Nrcam – Neuronal cell adhesion molecule, Mus musculus [Q810U4]

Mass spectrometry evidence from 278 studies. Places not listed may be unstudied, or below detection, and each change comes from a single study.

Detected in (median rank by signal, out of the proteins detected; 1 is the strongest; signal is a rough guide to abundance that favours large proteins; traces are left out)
- cerebrospinal fluid  no. 75 of 900 (8 studies, middle half 68 to 93)
- lens fiber cells  no. 170 of 2300 (1 study)
- medial prefrontal cortex  no. 190 of 2400 (1 study)
- brain interstitial fluid  no. 110 of 510 (1 study)
- cerebral cortex  no. 350 of 4400 (16 studies, middle half 270 to 600)
- dentate gyrus  no. 350 of 3800 (2 studies, 230 to 480)
- hippocampus  no. 420 of 4100 (47 studies, middle half 330 to 540)
- thalamus  no. 470 of 5200 (2 studies, 390 to 560)
- prefrontal cortex  no. 500 of 5600 (4 studies, 440 to 800)
- corpus callosum  no. 500 of 5100 (2 studies, 460 to 540)
- frontal cortex  no. 470 of 4200 (3 studies, 390 to 820)
- brain  no. 490 of 4400 (46 studies, middle half 390 to 750)
- cortex  no. 380 of 2500 (5 studies, 120 to 920)
- lens  no. 420 of 3100 (2 studies, 420 to 430)
- hippocampal slice culture  no. 330 of 1800 (1 study)
- motor cortex  no. 360 of 2100 (1 study)
- cultured hippocampal neurons  no. 550 of 4400 (1 study)
- mixed forebrain culture  no. 490 of 3300 (1 study)
- striatum  no. 690 of 4700 (11 studies, middle half 500 to 790)
- olfactory bulb  no. 630 of 3600 (3 studies, 500 to 640)
- cerebellum  no. 660 of 3500 (12 studies, middle half 520 to 920)
- hippocampal neurons  no. 1000 of 7300 (2 studies, 980 to 1000)
- cortico-hippocampal neurons  no. 740 of 3800 (1 study)
- caudate putamen  no. 500 of 1500 (1 study)
- nucleus accumbens  no. 550 of 1700 (4 studies, 530 to 780)
- neural retina  no. 1100 of 6200 (2 studies, 900 to 1300)
- Y1 cells  no. 830 of 3400 (1 study)
- medial forebrain bundle  no. 550 of 1500 (1 study)
- dentate gyrus granule cell layer  no. 890 of 3700 (1 study)
- hypothalamus  no. 910 of 3900 (9 studies, middle half 620 to 1200)
- hippocampal CA pyramidal cell layer  no. 920 of 3800 (1 study)
- midbrain  no. 1100 of 5100 (1 study)
- retina  no. 1000 of 3800 (14 studies, middle half 530 to 1200)
- hippocampal graft (Homo sapiens with Mus musculus)  no. 1400 of 7600 (1 study)
- ventral tegmental area  no. 1000 of 3200 (1 study)
- ventral mesencephalon  no. 720 of 1500 (1 study)
- brainstem  no. 1500 of 5000 (2 studies, 1100 to 1800)
- embryonic cerebral cortex  no. 1700 of 6200 (2 studies, 1600 to 1800)
- suprachiasmatic nucleus  no. 850 of 1500 (1 study)
- spinal cord  no. 1300 of 3300 (5 studies, 760 to 1800)
- cortical neurons  no. 1600 of 4800 (8 studies, middle half 1000 to 2000)
- blood plasma  no. 880 of 1400 (3 studies, 440 to 910)
- primary neurons  no. 1700 of 5000 (2 studies, 600 to 2800)
- circle of Willis  no. 1500 of 4000 (1 study)
- B16-F10 cells  no. 2200 of 7400 (1 study)
- spinal cord neural stem cells  no. 2000 of 5400 (1 study)
- cortical neurons (Mus musculus with West Nile virus)  no. 2000 of 4800 (1 study)
- neural stem cells  no. 2300 of 6000 (2 studies, 910 to 3600)
- lung tumor  no. 2200 of 5500 (1 study)
- B16 cells  no. 2300 of 5600 (1 study)
- neocortex  no. 2400 of 5100 (1 study)
- embryo head  no. 2800 of 7400 (1 study)
- pericytes  no. 2500 of 5000 (1 study)
- cortical cultures  no. 2400 of 4200 (1 study)
- cortical cultures (Mus musculus with Human alphaherpesvirus 1)  no. 2400 of 4100 (1 study)
- forebrain  no. 2500 of 4700 (2 studies, 290 to 4800)
- sciatic nerve  no. 3000 of 6400 (5 studies, 2100 to 3900)
- dorsal root ganglion  no. 3400 of 7900 (3 studies, 3300 to 3600)
- heart  no. 2700 of 4900 (2 studies, 2400 to 3000)
- cancer-associated fibroblasts  no. 2900 of 5500 (1 study)
- MIN6 cells  no. 3700 of 8300 (1 study)
- lung  no. 3500 of 6600 (6 studies, 1400 to 5800)
- spinal cord stem cell cultures  no. 3800 of 7700 (1 study)
- blood myeloid cells  no. 3900 of 6000 (1 study)
- astrocytes  no. 4400 of 6800 (2 studies, 4100 to 4600)
- Hepa 1-6 cells  no. 4800 of 7800 (1 study)
- neuroblastoma tumor  no. 5000 of 8200 (2 studies, 3500 to 6600)
- stomach  no. 5400 of 7700 (1 study)

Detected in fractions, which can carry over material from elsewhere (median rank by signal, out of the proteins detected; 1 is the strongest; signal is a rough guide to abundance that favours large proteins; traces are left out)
- primary neurons, secretome  no. 9 of 97 (1 study)
- primary neurons, culture medium  no. 28 of 450 (2 studies, 6 to 49)
- cerebrospinal fluid, depleted of abundant proteins  no. 41 of 220 (1 study)
- cancer-associated fibroblasts, culture medium  no. 180 of 3400 (1 study)
- forebrain, integral membranes  no. 160 of 1900 (1 study)
- brain, membranes  no. 250 of 3900 (3 studies, 210 to 870)
- Tm1 cells, culture medium  no. 130 of 940 (1 study)
- brain, synaptoneurosomes  no. 280 of 4300 (1 study)
- brain, synaptic vesicles  no. 240 of 3100 (1 study)
- cortical cultures, culture medium (Mus musculus with Human alphaherpesvirus 1)  no. 230 of 2600 (1 study)
- hippocampus, soluble fraction  no. 180 of 1500 (1 study)
- 9091 pancreatic cancer cells, culture medium  no. 250 of 2700 (1 study)
- cerebral cortex, synaptoneurosomes  no. 390 of 5500 (2 studies, 350 to 430)
- cortical cultures, culture medium  no. 270 of 2500 (1 study)
- cerebral cortex, cytosol  no. 510 of 8200 (1 study)
- hippocampus, FACS-sorted mossy fiber synaptosomes  no. 290 of 2400 (1 study)
- hippocampus, synaptic membranes  no. 330 of 2900 (1 study)
- brain, extracellular vesicles  no. 250 of 1600 (2 studies, 190 to 310)
- Melan-a cells, culture medium  no. 190 of 850 (1 study)
- striatum synaptosomes, synaptosomes  no. 370 of 2500 (1 study)
- hippocampus, cytosol  no. 650 of 7800 (1 study)
- synaptosomes  no. 420 of 3000 (1 study)
- cerebral cortex, synaptosomes  no. 650 of 6400 (2 studies, 290 to 1000)
- astrocytes, culture medium  no. 490 of 3400 (1 study)
- cerebellum, synaptic membranes  no. 470 of 3000 (1 study)
- hippocampus, P2 membrane fraction  no. 500 of 2900 (1 study)
- hippocampus, synaptosomes  no. 590 of 3900 (6 studies, 260 to 770)
- striatum, synaptic membranes  no. 460 of 2400 (1 study)
- prefrontal cortex, synaptic membranes  no. 550 of 3100 (1 study)
- brain, synaptosomes  no. 480 of 1800 (1 study)
- cerebral cortex, synaptic fraction  no. 460 of 1700 (1 study)
- hippocampus, autophagic vesicles  no. 490 of 1800 (1 study)
- cortical neuron neurites, neurites  no. 810 of 4500 (1 study)
- brain, mitochondria  no. 670 of 2700 (2 studies, 590 to 740)
- striatum, synaptosomes  no. 1100 of 7800 (1 study)
- frontal cortex, synaptosomes  no. 750 of 3000 (1 study)
- cortical neuron soma, soma  no. 1100 of 5800 (1 study)
- inferior colliculus, synaptosome-enriched P2 fraction  no. 1100 of 4700 (1 study)
- retina, membranes  no. 1100 of 4200 (1 study)

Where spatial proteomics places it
- plasma membrane  cortical neurons

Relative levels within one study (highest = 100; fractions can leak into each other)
- brain 100, kidney 15, liver 15
- brain 100, liver 17, kidney 13
- brain 100, lung 8, subcutaneous white adipose tissue 4, kidney 3, down to large intestine 3
- dorsal spinal cord 100, dorsal root ganglion 27, sciatic nerve 21
- fractions of neural stem cells: nucleus 100, cytosol 41, whole 35

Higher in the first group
- brain of C57BL/6J mice | 4 weeks vs 1 week of age | 1.6× (n=9)
- mouse embryonic stem cell-derived gastruloids | 72 h vs 0 h | quantified only in 72 h (n=3)
- mouse Hepa1-6 hepatoma cells | 6-AN/Cys@ZIF-8 (24 h) vs untreated | 3.3× (n=4)
- cultured mouse keratinocytes co-cultured with dermal fibroblasts | Foxn1 overexpression vs GFP control, both in normoxia | 32×
- cultured mouse keratinocytes co-cultured with dermal fibroblasts | Foxn1 overexpression vs GFP control, both in hypoxia | 2.9×
- conditioned medium of cultured mouse keratinocytes co-cultured with dermal fibroblasts | Foxn1 overexpression in keratinocytes vs GFP control, both in normoxia | 37×
- conditioned medium of cultured mouse keratinocytes co-cultured with dermal fibroblasts | Foxn1 overexpression in keratinocytes vs GFP control, both in hypoxia | 120×
- whole lenses of postnatal day 1 C57BL/6J mice vs whole lenses of embryonic day 15.5 C57BL/6J mice | postnatal day 1 vs embryonic day 15.5, wild type | 1.5× (n=3)
- lung tissue of mice | bleomycin-induced fibrosis at day 28 vs healthy day 0 | 1.9× (n=4)
- lung of adult C57BL/6J mice | bleomycin (21 days) vs PBS, in wild type | 1.3× (n=3)
- neocortex lysate of CD-1 mice | E15.5 vs E14 | 2× (n=3)
- polysome fraction from neocortex of CD-1 mice | E17 vs E15.5 | 1.6× (n=3)
- cultured NG2-positive pericytes from mouse skin | siRNA knockdown vs negative control siRNA | 1.6× (n=3)
- YFP-high sorted Purkinje neurons of mice | Mfn2 knockout vs control, at 8 weeks | 3.4× (n=3)
- sciatic nerve of 12-week-old male mice | spared nerve injury vs sham surgery, 7 days after | 1.5× (n=6)
- sciatic nerve of 4-week-old male mice | spared nerve injury vs sham surgery, 7 days after | 1.6× (n=6)

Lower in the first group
- secreted proteins in concentrated culture supernatant of mouse 9091 pancreatic cancer cells | trametinib plus nintedanib (3 days) vs untreated | 19× (n=3)
- secreted proteins in concentrated culture supernatant of mouse 9091 pancreatic cancer cells | trametinib plus nintedanib (7 days) vs untreated | 21× (n=3)
- cerebellum of adult mice | insulin glargine vs vehicle, in Atm knockout | 1.8× (n=3)
- cultured dorsal root ganglion explants of adult wild-type mice | oxaliplatin (50 uM, 48 h) vs vehicle | 2.6× (n=4)
- cultured dorsal root ganglion explants of adult wild-type mice | oxaliplatin (25 uM, 48 h) vs vehicle | 1.9× (n=4)
- medium conditioned for 24 h by gonadal white adipose tissue adipocytes from high-fat-diet-fed mice | medium from Atg7 knockout adipocytes vs medium from wild type adipocytes, both on high-fat diet | 2.3× (n=4)
- whole lenses of postnatal day 1 C57BL/6J mice | K6W-Ub transgenic vs wild type, at postnatal day 1 | 1.4× (n=3)
- cell-surface proteins captured from mouse M1 myeloid leukemia cells | MARCH1 overexpression vs control vector | 3.5× (n=5)
- macrophages differentiated in culture from mouse Hoxb8 progenitors with M-CSF | poly(I:C) (10 µg/ml, 24 h) vs untrained | quantified only in untrained (n=4)
- allograft tumors of mouse melanoma cells grown in C57BL/6 mice | Ndufs4 knockout vs non-targeting control | 1.8× (n=4)
- striatum of mice | R6/2 vs non-carrier, both with astrocyte-targeted ZFP | 2.1× (n=3)

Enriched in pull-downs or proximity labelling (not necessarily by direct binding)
- cerebellum homogenates of 5-week-old mice | photosensitizer compound 2 vs control compound | 6.3× (n=3)
- biotin-labeled proteins enriched from mouse cerebellum after in vivo photo-proximity labeling with GRID2 nanobody Nb381-DBF and labeling reagent 1 | light irradiation (100 mA) vs no light | 2.8× (n=2)
- biotin-labeled proteins enriched from mouse cerebellum after in vivo photo-proximity labeling with GRID2 nanobody Nb381-DBF and labeling reagent 2 | light irradiation (100 mA) vs no light | 3× (n=2)
- biotin-labeled proteins enriched from mouse cerebellum after in vivo photo-proximity labeling with GRID2 nanobody Nb381-DBF and labeling reagent 2 | light irradiation (50 mA) vs 0 mA | 3× (n=2)
- biotin-labeled proteins enriched from mouse cerebellum after in vivo photo-proximity labeling with GRID2 nanobody Nb381-DBF and labeling reagent 3 (Hyd-PEG4-dBt) | light irradiation (100 mA) vs no light | 3.5× (n=2)
- biotin-labeled proteins enriched from mouse cerebellum after in vivo photo-proximity labeling with labeling reagent 2 | Nb381-DBF (GRID2-targeted) vs MBF-COOH photosensitizer | 2.5× (n=2)
- primary hippocampal neurons from wild-type neonatal mice cultured to DIV12, biotinylated by antibody-guided proximity labeling | anti-IgLON5 antibody-induced IgLON5 cluster proximity labeling vs control IgG labeling | 35× (n=4)

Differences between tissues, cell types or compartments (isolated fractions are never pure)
- Mus musculus brain | pericentric heterochromatin vs whole nuclei, brain | quantified only in brain nuclei (n=3)
- Mus musculus | brain capillary fraction vs whole brain lysate | 7.8× lower (n=4)
- Mus musculus | isolated brain endothelial cells vs full brain tissue | 480× lower (n=4)
- Mus musculus | dorsal spinal cord vs dorsal root ganglia | 3.7× higher (n=6)
- Mus musculus | kidney vs brain | 6.7× lower (n=2)
- Mus musculus | kidney vs brain | 7.9× lower (n=2)
- Mus musculus | liver vs brain | 6.9× lower (n=2)
- Mus musculus | liver vs brain | 6× lower (n=2)
- mouse neural stem cells | nucleus vs whole cell input | 2.5× higher (n=4)
- Mus musculus | outer nuclear layer vs photoreceptor segments, in control mice | 5.8× higher (n=6)

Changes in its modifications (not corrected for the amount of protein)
- T1173 phosphorylation (Q810U4): striatum of mice | low dose SKF vs vehicle | quantified only in vehicle (n=4)
- T633 O-GalNAc glycosylation (Q810U4): submandibular gland of six-month-old female mice | Galnt3 knockout vs wild type | 1.7× higher (n=2)
- T633 O-GalNAc glycosylation (Q810U4): submandibular gland of six-month-old male mice | Galnt3 knockout vs wild type | 1.7× higher (n=2)